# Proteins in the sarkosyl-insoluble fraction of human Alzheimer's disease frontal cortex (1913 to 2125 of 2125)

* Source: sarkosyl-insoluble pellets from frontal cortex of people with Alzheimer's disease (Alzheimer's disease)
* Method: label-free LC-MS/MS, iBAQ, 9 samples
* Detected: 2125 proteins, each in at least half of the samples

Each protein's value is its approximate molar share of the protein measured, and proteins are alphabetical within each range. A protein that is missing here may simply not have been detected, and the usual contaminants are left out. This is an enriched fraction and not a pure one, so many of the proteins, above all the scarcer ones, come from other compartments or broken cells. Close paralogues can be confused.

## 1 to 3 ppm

| Symbol | Description |
| --- | --- |
| ABCE1 | ATP-binding cassette sub-family E member 1 |
| ANKRD44 | Serine/threonine-protein phosphatase 6 regulatory ankyrin repeat subunit B |
| ARAP1 | Arf-GAP with Rho-GAP domain, ANK repeat and PH domain-containing protein 1 |
| ARMC6 | Armadillo repeat-containing protein 6 |
| ATP13A1 | Endoplasmic reticulum transmembrane helix translocase |
| BCAS1 | Breast carcinoma-amplified sequence 1 |
| CADPS2 | Calcium-dependent secretion activator 2 |
| CCM2 | Cerebral cavernous malformations 2 protein |
| CCT5 | T-complex protein 1 subunit epsilon |
| CDK17 | Cyclin-dependent kinase 17 |
| COL6A1 | Collagen alpha-1(VI) chain |
| COPB1 | Coatomer subunit beta |
| CPSF7 | Cleavage and polyadenylation specificity factor subunit 7 |
| CRACDL | CRACD-like protein |
| CRNKL1 | Crooked neck-like protein 1 |
| CTNNBL1 | Beta-catenin-like protein 1 |
| DENND10/DENND10P1 | DENN domain-containing protein 10 |
| DGKI | Diacylglycerol kinase iota |
| ETNPPL | Ethanolamine-phosphate phospho-lyase |
| EXOC2 | Exocyst complex component 2 |
| FRMD5 | FERM domain-containing protein 5 |
| GPC1 | Glypican-1 |
| HECTD4 | Probable E3 ubiquitin-protein ligase HECTD4 |
| HTT | Huntingtin |
| ILK | Scaffold protein ILK |
| KLC1 | Kinesin light chain 1 |
| LONRF2 | LON peptidase N-terminal domain and RING finger protein 2 |
| MICAL1 | [F-actin]-monooxygenase MICAL1 |
| NISCH | Nischarin |
| OSBPL1A | Oxysterol-binding protein-related protein 1 |
| PALM2AKAP2 | PALM2-AKAP2 fusion protein |
| PLXNA4 | Plexin-A4 |
| PPIL4 | Peptidyl-prolyl cis-trans isomerase-like 4 |
| PPP1CA | Serine/threonine-protein phosphatase PP1-alpha catalytic subunit |
| PPP1R9A | Neurabin-1 |
| PRKCD | Protein kinase C delta type |
| PUM1 | Pumilio homolog 1 |
| RALGAPB | Ral GTPase-activating protein subunit beta |
| RBM15 | RNA-binding protein 15 |
| RBSN | Rabenosyn-5 |
| RELCH | RAB11-binding protein RELCH |
| RGS14 | Regulator of G-protein signaling 14 |
| RNF20 | E3 ubiquitin-protein ligase BRE1A |
| RNF220 | E3 ubiquitin-protein ligase RNF220 |
| RPS6KA3 | Ribosomal protein S6 kinase alpha-3 |
| SEC16A | Protein transport protein Sec16A |
| SLC12A6 | Solute carrier family 12 member 6 |
| SLC8A1 | Sodium/calcium exchanger 1 |
| SLMAP | Sarcolemmal membrane-associated protein |
| SMARCA5 | SWI/SNF-related matrix-associated actin-dependent regulator of chromatin subfamily A member 5 |
| SPHK2 | Sphingosine kinase 2 |
| STIP1 | Stress-induced-phosphoprotein 1 |
| STRN3 | Striatin-3 |
| SYNGAP1 | Ras/Rap GTPase-activating protein SynGAP |
| TGFBI | Transforming growth factor-beta-induced protein ig-h3 |
| TJP2 | Tight junction protein 2 |
| TRIP6 | Thyroid receptor-interacting protein 6 |
| TTLL7 | Tubulin polyglutamylase TTLL7 |
| WDFY3 | WD repeat and FYVE domain-containing protein 3 |
| ZFYVE19 | Abscission/NoCut checkpoint regulator |

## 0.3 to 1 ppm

| Gene | Description |
| --- | --- |
| ABL2 | Tyrosine-protein kinase ABL2 |
| ACAN | Aggrecan core protein |
| ACTN4 | Alpha-actinin-4 |
| ADGRL1/ADGRL2 | Adhesion G protein-coupled receptor L1 |
| AGRN | Agrin |
| ARHGAP12 | Rho GTPase-activating protein 12 |
| ARHGAP23 | Rho GTPase-activating protein 23 |
| ARHGEF17 | Rho guanine nucleotide exchange factor 17 |
| ATAD3A | ATPase family AAA domain-containing protein 3A |
| ATG16L1 | Autophagy-related protein 16-1 |
| ATP9A | Probable phospholipid-transporting ATPase IIA |
| ATRX | Transcriptional regulator ATRX |
| BRD2 | Bromodomain-containing protein 2 |
| BRD4 | Bromodomain-containing protein 4 |
| C2CD5 | C2 domain-containing protein 5 |
| CAPN5 | Calpain-5 |
| CDC73 | Parafibromin |
| CHAMP1 | Chromosome alignment-maintaining phosphoprotein 1 |
| CMTR1 | Cap-specific mRNA (nucleoside-2'-O-)-methyltransferase 1 |
| CPNE4 | Copine-4 |
| DAGLA | Diacylglycerol lipase-alpha |
| DCAF11 | DDB1- and CUL4-associated factor 11 |
| DCAF8 | DDB1- and CUL4-associated factor 8 |
| DDX23 | Probable ATP-dependent RNA helicase DDX23 |
| DHX38 | Pre-mRNA-splicing factor ATP-dependent RNA helicase PRP16 |
| DIP2B | Disco-interacting protein 2 homolog B |
| DLG1 | Disks large homolog 1 |
| DMD | Dystrophin |
| DOCK9 | Dedicator of cytokinesis protein 9 |
| DST | Dystonin |
| EGFR | Epidermal growth factor receptor |
| EHBP1 | EH domain-binding protein 1 |
| EIF4G1 | Eukaryotic translation initiation factor 4 gamma 1 |
| ERC2 | ERC protein 2 |
| EXOC7 | Exocyst complex component 7 |
| EXOC8 | Exocyst complex component 8 |
| FAM169A | Soluble lamin-associated protein of 75 kDa |
| FLNB | Filamin-B |
| FLT1 | Vascular endothelial growth factor receptor 1 |
| GCN1 | Stalled ribosome sensor GCN1 |
| GLYR1 | Cytokine-like nuclear factor N-PAC |
| GOLGA3 | Golgin subfamily A member 3 |
| GRPEL1 | GrpE protein homolog 1, mitochondrial |
| GTF3C1 | General transcription factor 3C polypeptide 1 |
| GTF3C3 | General transcription factor 3C polypeptide 3 |
| HDAC4 | Histone deacetylase 4 |
| HDAC5 | Histone deacetylase 5 |
| HECA | Headcase protein homolog |
| HEPACAM | Hepatic and glial cell adhesion molecule |
| IFT122 | Intraflagellar transport protein 122 homolog |
| ITSN2 | Intersectin-2 |
| JAK1 | Tyrosine-protein kinase JAK1 |
| KIF13B | Kinesin-like protein KIF13B |
| LIMCH1 | LIM and calponin homology domains-containing protein 1 |
| LRRC40 | Leucine-rich repeat-containing protein 40 |
| LZTS1 | Leucine zipper putative tumor suppressor 1 |
| MACF1 | Microtubule-actin cross-linking factor 1, isoforms 1/2/3/4/5 |
| MAGED4 | Melanoma-associated antigen D4 |
| MAGI2 | Membrane-associated guanylate kinase, WW and PDZ domain-containing protein 2 |
| MAP4K3 | Mitogen-activated protein kinase kinase kinase kinase 3 |
| MCCC1 | Methylcrotonoyl-CoA carboxylase subunit alpha, mitochondrial |
| METTL13 | eEF1A lysine and N-terminal methyltransferase |
| MIB2 | E3 ubiquitin-protein ligase MIB2 |
| MPDZ | Multiple PDZ domain protein |
| MRE11 | Double-strand break repair protein MRE11 |
| MROH1 | Maestro heat-like repeat-containing protein family member 1 |
| MTMR10 | Myotubularin-related protein 10 |
| MTMR7 | Phosphatidylinositol-3-phosphate phosphatase MTMR7 |
| MYCBP2 | E3 ubiquitin-protein ligase MYCBP2 |
| MYH10 | Myosin-10 |
| MYO1D | Unconventional myosin-Id |
| NACA | Nascent polypeptide-associated complex subunit alpha, muscle-specific form |
| NAV1 | Neuron navigator 1 |
| NEK9 | Serine/threonine-protein kinase Nek9 |
| NEMF | Ribosome quality control complex subunit NEMF |
| NFXL1 | NF-X1-type zinc finger protein NFXL1 |
| NMNAT2 | Nicotinamide/nicotinic acid mononucleotide adenylyltransferase 2 |
| NOP58 | Nucleolar protein 58 |
| NRCAM | Neuronal cell adhesion molecule |
| OSBPL9 | Oxysterol-binding protein-related protein 9 |
| PAM | Peptidyl-glycine alpha-amidating monooxygenase |
| PCDHGC5 | Protocadherin gamma-C5 |
| PCSK1 | Neuroendocrine convertase 1 |
| PDE4D | 3',5'-cyclic-AMP phosphodiesterase 4D |
| PGM2L1 | Glucose 1,6-bisphosphate synthase |
| PHC3 | Polyhomeotic-like protein 3 |
| PHIP | PH-interacting protein |
| PIAS1 | E3 SUMO-protein ligase PIAS1 |
| PICALM | Phosphatidylinositol-binding clathrin assembly protein |
| PIK3R4 | Phosphoinositide 3-kinase regulatory subunit 4 |
| PLEKHG5 | Pleckstrin homology domain-containing family G member 5 |
| POLR2A | DNA-directed RNA polymerase II subunit RPB1 |
| PPFIA1 | Liprin-alpha-1 |
| PPP1R12C | Protein phosphatase 1 regulatory subunit 12C |
| PSMD3 | 26S proteasome non-ATPase regulatory subunit 3 |
| PTK2 | Focal adhesion kinase 1 |
| RAD50 | DNA repair protein RAD50 |
| RB1CC1 | RB1-inducible coiled-coil protein 1 |
| RBCK1 | RanBP-type and C3HC4-type zinc finger-containing protein 1 |
| RBM15B | Putative RNA-binding protein 15B |
| RDX | Radixin |
| RGS12 | Regulator of G-protein signaling 12 |
| RIMS1 | Regulating synaptic membrane exocytosis protein 1 |
| RNF40 | E3 ubiquitin-protein ligase BRE1B |
| RRAS | Ras-related protein R-Ras |
| SARS2 | Serine--tRNA ligase, mitochondrial |
| SCRIB | Protein scribble homolog |
| SEH1L | Nucleoporin SEH1 |
| SESTD1 | SEC14 domain and spectrin repeat-containing protein 1 |
| SF3B2 | Splicing factor 3B subunit 2 |
| SF3B3 | Splicing factor 3B subunit 3 |
| SH2D3C | SH2 domain-containing protein 3C |
| SH3PXD2A | SH3 and PX domain-containing protein 2A |
| SIPA1L1 | Signal-induced proliferation-associated 1-like protein 1 |
| SLC1A4 | Neutral amino acid transporter A |
| SLC27A1 | Long-chain fatty acid transport protein 1 |
| SLC3A2 | Amino acid transporter heavy chain SLC3A2 |
| SLIT2 | Slit homolog 2 protein |
| SMARCE1 | SWI/SNF-related matrix-associated actin-dependent regulator of chromatin subfamily E member 1 |
| SMCHD1 | Structural maintenance of chromosomes flexible hinge domain-containing protein 1 |
| SNAP47 | Synaptosomal-associated protein 47 |
| SON | Protein SON |
| SPOCK3 | Testican-3 |
| SPTB | Spectrin beta chain, erythrocytic |
| STAG2 | Cohesin subunit SA-2 |
| STON2 | Stonin-2 |
| TRIM33 | E3 ubiquitin-protein ligase TRIM33 |
| TRIM46 | Tripartite motif-containing protein 46 |
| UBA6 | Ubiquitin-like modifier-activating enzyme 6 |
| UNK | RING finger protein unkempt homolog |
| USP8 | Ubiquitin carboxyl-terminal hydrolase 8 |
| WNK2 | Serine/threonine-protein kinase WNK2 |
| ZC3H11A | Zinc finger CCCH domain-containing protein 11A |
| ZC3H14 | Zinc finger CCCH domain-containing protein 14 |
| ZC3H18 | Zinc finger CCCH domain-containing protein 18 |
| ZMYM2 | Zinc finger MYM-type protein 2 |
| ZMYM4 | Zinc finger MYM-type protein 4 |
| ZMYND11 | Zinc finger MYND domain-containing protein 11 |
| ZNF148 | Zinc finger protein 148 |

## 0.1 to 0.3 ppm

| Gene | Protein name |
| --- | --- |
| AKAP9 | A-kinase anchor protein 9 |
| CLASP1 | CLIP-associating protein 1 |
| CNOT1 | CCR4-NOT transcription complex subunit 1 |
| DAB2IP | Disabled homolog 2-interacting protein |
| FAM120A | Constitutive coactivator of PPAR-gamma-like protein 1 |
| HUWE1 | E3 ubiquitin-protein ligase HUWE1 |
| LAMC1 | Laminin subunit gamma-1 |
| LRP1 | Prolow-density lipoprotein receptor-related protein 1 |
| MTOR | Serine/threonine-protein kinase mTOR |
| NIBAN2 | Protein Niban 2 |
| NOS3 | Nitric oxide synthase 3 |
| SIPA1L2 | Signal-induced proliferation-associated 1-like protein 2 |
| TEP1 | Telomerase protein component 1 |
| UBR2 | E3 ubiquitin-protein ligase UBR2 |